Arabidopsis thaliana PROC1 Pyrroline-5-carboxylate reductase

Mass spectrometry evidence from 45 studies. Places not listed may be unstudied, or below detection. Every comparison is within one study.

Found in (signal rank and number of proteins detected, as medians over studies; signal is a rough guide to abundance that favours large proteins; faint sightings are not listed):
- seedling — no. 1400 of 4300 (15 studies, middle half 1200 to 1700)
- cultured cells — no. 1800 of 5100 (2 studies, 1500 to 2200)
- rosette — no. 1500 of 3100 (4 studies, 980 to 2500)
- root — no. 2000 of 5700 (6 studies, 1600 to 4600)
- cell suspension culture — no. 2000 of 4800 (1 study)
- leaf — no. 1600 of 3100 (6 studies, 860 to 2200)
- embryo — no. 1300 of 1900 (1 study)
- shoot — no. 2000 of 4400 (5 studies, 2000 to 2200)
- whole plant — no. 2100 of 4600 (5 studies, 1400 to 3300)
- seed — no. 2700 of 7800 (1 study)
- dry seed — no. 1900 of 2800 (1 study)

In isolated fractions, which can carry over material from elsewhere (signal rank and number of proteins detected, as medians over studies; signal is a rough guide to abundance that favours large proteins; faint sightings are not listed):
- root, plasma membrane — no. 690 of 4800 (1 study)
- cell suspension culture, soluble fraction — no. 1600 of 6000 (1 study)

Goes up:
- 48 h vs 26 h after imbibition, in seeds of Arabidopsis thaliana Col-0: 2.9x (n=3)
- rof1 rof2 double mutant vs wild type, both at 22 °C, in rof1 rof2 double mutant Arabidopsis thaliana seedlings vs wild-type Arabidopsis thaliana seedlings: 1.8x (n=3)

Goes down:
- phosphate vs phosphite, in Arabidopsis thaliana suspension cell cultures: 2x (n=4)

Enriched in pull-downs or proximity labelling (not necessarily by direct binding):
- TurboID-ROP6 pull-down vs TurboID-YFP alone, both IAA-treated, in streptavidin pull-downs from 7-day-old Arabidopsis thaliana seedlings expressing TurboID-Venus-ROP6 vs streptavidin pull-downs from 7-day-old Arabidopsis thaliana seedlings expressing TurboID-YFP: quantified only in ROP6 IAA (n=3)